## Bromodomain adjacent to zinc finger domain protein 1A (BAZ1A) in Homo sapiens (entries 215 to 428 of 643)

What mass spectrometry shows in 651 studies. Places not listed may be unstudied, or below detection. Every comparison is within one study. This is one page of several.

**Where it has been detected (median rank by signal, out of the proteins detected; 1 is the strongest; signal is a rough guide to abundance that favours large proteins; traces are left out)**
- SUM159PT cells: no. 2400 of 5600 (5 studies, 1200 to 3600)
- T cells: no. 2000 of 4000 (3 studies, 1600 to 3400)
- Flp-In 293 cells: no. 2800 of 7700 (1 study)
- HFFF-TERT fibroblasts: no. 2700 of 6900 (2 studies, 2600 to 2700)
- foreskin fibroblasts: no. 2800 of 7200 (1 study)
- HFFF2 cells (Homo sapiens with Human betaherpesvirus 5): no. 2700 of 6800 (1 study)
- NBL-S cells: no. 2000 of 3900 (1 study)
- QBI-293 cells: no. 2700 of 7000 (1 study)
- RD cells: no. 2900 of 7700 (2 studies, 1900 to 3800)
- BLM cells: no. 2900 of 7700 (1 study)
- LP-1 cells: no. 3000 of 8100 (1 study)
- gastric cancer cell lines: no. 2900 of 7500 (1 study)
- breast: no. 2700 of 6600 (2 studies, 2400 to 3000)
- BE(2)-C cells: no. 2400 of 5400 (2 studies, 2000 to 2900)
- Ishikawa cells: no. 2700 of 6800 (1 study)
- Patu-T cells: no. 1700 of 2800 (1 study)
- SK-MEL-239 cells: no. 2300 of 4700 (1 study)
- mammary epithelial and breast cancer cell lines: no. 2200 of 4300 (1 study)
- HEK293 Flp-In cells: no. 3100 of 8400 (1 study)
- luminal progenitor cells: no. 2600 of 5800 (1 study)
- A375 cells: no. 2600 of 6100 (7 studies, 1500 to 3600)
- P12-ICHIKAWA cells: no. 1900 of 3300 (1 study)
- SNU-423 cells: no. 2700 of 6600 (1 study)
- melanoma cells: no. 2900 of 7400 (1 study)
- NIH:OVCAR-3 cells: no. 2400 of 4900 (1 study)
- HFFF-TERT fibroblasts (Homo sapiens with human cytomegalovirus): no. 2600 of 5800 (1 study)
- RT-112 cells: no. 1700 of 2600 (1 study)
- heart left ventricle: no. 1700 of 2500 (1 study)
- intermediate monocytes: no. 2200 of 4100 (1 study)
- MelJuSo cells: no. 2800 of 6700 (1 study)
- PC-3 and PC-3M cells: no. 1800 of 2600 (1 study)
- SU-DIPGXIII cells: no. 1800 of 2600 (1 study)
- HPB-ALL cells: no. 2000 of 3200 (1 study)
- bone marrow plasma cells: no. 2700 of 5900 (1 study)
- neural progenitor cells: no. 3000 of 7300 (3 studies, 2300 to 3600)
- ES-2 cells: no. 2400 of 4800 (1 study)
- ARPE-19 cells: no. 2800 of 6600 (2 studies, 1200 to 4400)
- Calu-3 cells (Homo sapiens with Severe acute respiratory syndrome coronavirus 2): no. 3000 of 7400 (2 studies, 2900 to 3100)
- SK-MEL-2 cells: no. 3100 of 8000 (1 study)
- SUP-T1 cells: no. 2000 of 3100 (1 study)
- LNCaP AI cells: no. 2900 of 6700 (1 study)
- AML blasts: no. 2700 of 5800 (2 studies, 2600 to 2800)
- SW620 cells: no. 2900 of 6800 (3 studies, 2200 to 3700)
- iPSC-derived macrophages: no. 3000 of 7200 (2 studies, 2900 to 3100)
- Caco-2 cells (Homo sapiens with Severe acute respiratory syndrome coronavirus 2): no. 3000 of 7400 (1 study)
- MV4-11 cells: no. 2800 of 6300 (6 studies, 1300 to 3400)
- CCRF-CEM cells: no. 2100 of 3600 (1 study)
- OE19 cells: no. 2000 of 3200 (1 study)
- MOLT-16 cells: no. 2100 of 3400 (1 study)
- glioma stem cells: no. 3300 of 8500 (2 studies, 2900 to 3600)
- osteoblasts: no. 3000 of 7100 (1 study)
- OECM-1 cells: no. 2900 of 6700 (1 study)
- Ramos cells: no. 2700 of 5500 (4 studies, 1500 to 3600)
- OV81.2 cells: no. 3000 of 7200 (1 study)
- cancer-associated fibroblasts: no. 2900 of 6400 (1 study)
- NCI-H660 cells: no. 3500 of 9500 (1 study)
- vertebra: no. 2700 of 5700 (1 study)
- HSB-2 cells: no. 2100 of 3300 (1 study)
- OMM2.3 cells: no. 2100 of 3300 (1 study)
- Capan-2 cells: no. 2500 of 4900 (1 study)
- iPSC-derived myoblasts: no. 2700 of 5700 (1 study)
- MEG-01 cells: no. 3200 of 7400 (1 study)
- mesenchymal stem cells: no. 3100 of 6900 (2 studies, 2000 to 4100)
- 451Lu cells: no. 2300 of 4000 (1 study)
- SKOV3-IP1 cells: no. 2900 of 6300 (1 study)
- brain endothelial cells: no. 3400 of 8500 (1 study)
- GAMG cells: no. 3100 of 7000 (2 studies, 2700 to 3500)
- Ewing sarcoma cells: no. 3200 of 7300 (1 study)
- SK-BR-3 cells: no. 2800 of 5700 (2 studies, 1700 to 3900)
- OVCAR-3 cells: no. 3500 of 8700 (2 studies, 3100 to 3800)
- tumor: no. 3000 of 6200 (1 study)
- pancreatic cancer cells: no. 3000 of 6300 (3 studies, 1800 to 3700)
- UM-UC-3 cells: no. 2400 of 4100 (2 studies, 2100 to 2700)
- U-87 MG cells: no. 3300 of 7900 (2 studies, 2800 to 3800)
- VL-17A cells: no. 3000 of 6100 (1 study)
- iPSC-derived neuronal cells: no. 3300 of 7600 (1 study)
- CD34+ bone marrow cells: no. 2400 of 4100 (1 study)
- RPE-1 cells: no. 2600 of 4600 (1 study)
- iPSC-derived microglia: no. 3100 of 6500 (1 study)
- hESC-derived organoids: no. 3300 of 7200 (1 study)
- colorectal cancer organoids: no. 3100 of 6200 (1 study)
- blood neutrophils: no. 2700 of 4800 (2 studies, 2500 to 2900)
- kidney tubular epithelial cells: no. 3700 of 9200 (1 study)
- pleura: no. 2900 of 5500 (1 study)
- head and neck squamous cell carcinoma tumor: no. 3800 of 9200 (1 study)
- SiHa cells (Homo sapiens with Human papillomavirus type 16): no. 2500 of 3900 (1 study)
- CD4+ CAR-T cells: no. 2800 of 5100 (1 study)
- aortic endothelial cells: no. 3700 of 8600 (1 study)
- SW480 cells: no. 3300 of 6900 (7 studies, 1200 to 4400)
- HUVEC: no. 3200 of 6500 (5 studies, 2500 to 4200)
- Huh7 cells (Homo sapiens with SARS coronavirus): no. 3200 of 6500 (1 study)
- T47D cells: no. 3100 of 5900 (3 studies, 1500 to 3200)
- U2OS cells: no. 3300 of 6700 (11 studies, middle half 2100 to 3700)
- intracellular in epithelial cells (Pseudomonas aeruginosa with Homo sapiens): no. 2600 of 4200 (1 study)
- HLE-B3 cells: no. 2700 of 4600 (1 study)
- NCI-H2030 cells: no. 3600 of 7900 (1 study)
- H441 cells: no. 3500 of 7600 (3 studies, 1900 to 4000)
- GP2d cells: no. 3200 of 6200 (1 study)
- liver metastasis: no. 3400 of 7000 (1 study)
- kidney endothelial cells: no. 3800 of 8500 (1 study)
- HPAC cells: no. 3200 of 6100 (1 study)
- peripheral blood mononuclear cells: no. 3200 of 6100 (2 studies, 2500 to 3900)
- KURAMOCHI cells: no. 2900 of 5100 (1 study)
- LNCaP cells: no. 3300 of 6400 (4 studies, 1200 to 3900)
- LOUCY cells: no. 2500 of 3600 (1 study)
- SW1463 cells: no. 3800 of 8600 (1 study)
- liver sinusoidal endothelial cells: no. 3400 of 6800 (1 study)
- MFM223 and MDA-MB-231 cells: no. 3500 of 6900 (1 study)
- lung endothelial cells: no. 3900 of 8500 (1 study)
- iPSC-derived neural cells: no. 3800 of 8300 (1 study)
- HPAF-II cells: no. 3000 of 4900 (1 study)
- cholangiocytes: no. 3700 of 7500 (1 study)
- Caco-2 cells: no. 3600 of 7100 (2 studies, 3100 to 4100)
- monocyte-derived macrophages: no. 3200 of 5700 (4 studies, 2000 to 3600)
- OKF6/TERT1 cells: no. 2800 of 4100 (1 study)
- soleus muscle: no. 3300 of 5800 (1 study)
- VCaP cells: no. 3600 of 7100 (1 study)
- JHOC-5 cells: no. 3600 of 6900 (2 studies, 3100 to 4100)
- HT-29 cells: no. 4000 of 8300 (4 studies, 1500 to 5200)
- HBEC3-KT cells: no. 3000 of 4600 (1 study)
- lung: no. 4300 of 9800 (2 studies, 2800 to 5800)
- EBC-1 cells: no. 3700 of 7100 (1 study)
- organotypic epidermis: no. 3600 of 6700 (1 study)
- leukemic stem/progenitor cells: no. 3900 of 7800 (1 study)
- HFFF2 cells: no. 3600 of 6700 (1 study)
- DAOY cells: no. 3700 of 7000 (1 study)
- SK-N-SH cells (Homo sapiens with Severe acute respiratory syndrome coronavirus 2): no. 3100 of 4600 (1 study)
- BT-474 cells: no. 3500 of 6100 (3 studies, 1200 to 3500)
- iPSC-derived cardiomyocytes: no. 4200 of 8500 (2 studies, 3100 to 5200)
- iPSC-derived astrocytes (Homo sapiens with JC polyomavirus): no. 3900 of 7600 (1 study)
- induced pluripotent stem cells: no. 4000 of 7800 (11 studies, middle half 2800 to 4600)
- bladder cancer cell lines: no. 3200 of 4900 (1 study)
- brain microvascular endothelial cells: no. 3300 of 5300 (1 study)
- skull bone marrow: no. 3000 of 4300 (1 study)
- PANC-1 cells: no. 4000 of 7800 (3 studies, 2700 to 4400)
- iPSC-derived endothelial cells: no. 3800 of 6700 (1 study)
- H460 cells: no. 3200 of 4800 (2 studies, 2100 to 4300)
- IGROV1 cells: no. 3300 of 5200 (1 study)
- MRC-5 cells (Homo sapiens with Simian adenovirus Y25 with Severe acute respiratory syndrome coronavirus 2): no. 3600 of 5900 (1 study)
- HFF-1 cells (Homo sapiens with Human betaherpesvirus 5): no. 3300 of 5100 (1 study)
- KM12SM cells: no. 3800 of 6700 (1 study)
- HPNE cells: no. 3300 of 4900 (1 study)
- H4 cells: no. 3300 of 5100 (1 study)
- skull: no. 3300 of 5100 (1 study)
- A2780 cells: no. 3700 of 6300 (2 studies, 2800 to 4700)
- WM239A cells: no. 4000 of 7200 (1 study)
- Hs 578T cells: no. 3500 of 5600 (2 studies, 3400 to 3700)
- iPSC-derived cardiac cells: no. 3900 of 6800 (1 study)
- proximal tubular epithelial cells: no. 3800 of 6400 (1 study)
- dermal microvascular endothelial cells: no. 3900 of 6700 (2 studies, 3400 to 4400)
- HEL cells: no. 3500 of 5500 (1 study)
- HCT-15 cells: no. 3500 of 5400 (1 study)
- double-positive cells: no. 3600 of 5800 (1 study)
- low-grade serous ovarian carcinoma cell lines: no. 3500 of 5500 (1 study)
- keratinocytes: no. 3400 of 4900 (1 study)
- CD4+CCR6+ T cells: no. 3400 of 5000 (1 study)
- NT2-D1 cells: no. 3400 of 5000 (1 study)
- SK-OV-3 cells: no. 3400 of 4900 (1 study)
- cardiac endothelial cells: no. 4500 of 8400 (1 study)
- NCI-H292 cells: no. 3800 of 6000 (1 study)
- iPSC-derived midbrain progenitor cells: no. 4000 of 6700 (1 study)
- OPM-2 cells: no. 4500 of 8100 (1 study)
- blood outgrowth endothelial cells: no. 4600 of 8300 (1 study)
- MRC-5 cells: no. 3800 of 5900 (1 study)
- A549-hACE2 cells (Homo sapiens with Severe acute respiratory syndrome coronavirus 2): no. 4100 of 6700 (1 study)
- liver endothelial cells: no. 4600 of 8400 (1 study)
- medulloblastoma: no. 4400 of 7700 (2 studies, 3200 to 5600)
- AC16 cells: no. 4100 of 6500 (2 studies, 3900 to 4200)
- naive T cells: no. 3700 of 5400 (1 study)
- GSC456 glioblastoma stem cells: no. 4200 of 7000 (1 study)
- A549-hACE2 cells: no. 4200 of 6700 (1 study)
- induced neurons: no. 4500 of 7600 (3 studies, 3200 to 6000)
- neurons: no. 4000 of 5800 (1 study)
- telencephalic organoids: no. 4000 of 5900 (1 study)
- mobilized peripheral blood CD34+ cells: no. 4800 of 8300 (1 study)
- colon cancer cells: no. 4200 of 6100 (1 study)
- fibroblasts (Homo sapiens with human cytomegalovirus): no. 4300 of 6600 (1 study)
- KM12C cells: no. 4400 of 6800 (1 study)
- A-498 cells: no. 4700 of 7400 (1 study)
- BJ-5ta cells: no. 4400 of 6400 (1 study)
- valve interstitial cells: no. 4900 of 7600 (1 study)
- endothelial colony forming cells: no. 5600 of 8300 (1 study)
- medulloblastoma tumor: no. 5600 of 8300 (1 study)
- lentoid bodies: no. 6000 of 8700 (1 study)

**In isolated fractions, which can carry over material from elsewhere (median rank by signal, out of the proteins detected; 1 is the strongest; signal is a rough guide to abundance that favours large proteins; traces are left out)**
- A549 cells, nucleus: no. 11 of 1500 (1 study)
- U2OS cells, nucleus: no. 82 of 2300 (2 studies, 15 to 150)
- HEK293 cells, chromatin: no. 260 of 4500 (1 study)
- Huh7 cells, nucleus: no. 270 of 4200 (1 study)
- RPE1 cells, chromatin: no. 350 of 4600 (1 study)
- HEK293 cells, polysome fractions 11-20: no. 260 of 2300 (1 study)
- REH cells, nucleus: no. 210 of 1400 (1 study)
- HEK293 cells, polysome fractions 9-10: no. 340 of 2900 (1 study)
- fibroblasts, nucleus (Homo sapiens with Murine respirovirus): no. 520 of 6600 (1 study)
- U2OS cells, chromatin: no. 410 of 3600 (2 studies, 34 to 790)
- breast cancer bone metastatic cells, Dact1 condensates: no. 230 of 1100 (1 study)
- HAP1 cells, nucleus: no. 360 of 2400 (1 study)
- fibroblasts, nucleus: no. 600 of 6600 (1 study)
- HCT116 cells, nucleus: no. 440 of 3500 (2 studies, 250 to 640)
- HEK293 cells, Sarkosyl-soluble fraction: no. 440 of 3300 (1 study)
- KBM-7 cells, chromatin: no. 450 of 3200 (1 study)
- Jurkat cells, nucleus: no. 520 of 1900 (1 study)
- HEK293T cells, microsomes: no. 1000 of 6400 (1 study)
- BV-173 cells, cell surface: no. 690 of 2500 (1 study)
- HEK293T cells, FUS droplets: no. 690 of 2400 (1 study)
- RS4;11 cells, cell surface: no. 760 of 2600 (1 study)
- HEK293F cells, nucleus: no. 1100 of 5100 (1 study)
- K562 cells, NP-40-soluble fraction: no. 1200 of 5400 (1 study)
- HEK293 cells, nucleoplasm: no. 1100 of 4000 (1 study)

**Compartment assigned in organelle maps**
- chromatin: U2OS cells, THP-1 cells, A549 cells
- nucleus: NCI-H1975 cells, NCI-H2009 cells, NCI-H727 cells, U2OS cells, HEK293 cells

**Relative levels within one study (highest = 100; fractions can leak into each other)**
- upper aerodigestive tract cancer cell lines 100, bone cancer cell lines 81, biliary tract cancer cell lines 78, esophagus cancer cell lines 73, down to kidney cancer cell lines 42
- MCF7 cells 100, HCC38 cells 76, CAL-51 cells 70, BT-20 cells 68, down to T47D cells 50
- Kupffer cells 100, liver sinusoidal endothelial cells 62, hepatic stellate cells 16
- embryoid bodies 100, induced pluripotent stem cells 78, foreskin fibroblasts 55